## Danio rerio tppp3 Tubulin polymerization-promoting protein family member 3

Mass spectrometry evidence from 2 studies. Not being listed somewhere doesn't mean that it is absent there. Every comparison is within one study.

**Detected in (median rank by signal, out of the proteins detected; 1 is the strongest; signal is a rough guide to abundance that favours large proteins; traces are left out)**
larval trunk	#2200 of 5700 (1 study)
ventricle	#2500 of 5000 (1 study)
atrium	#2700 of 5300 (1 study)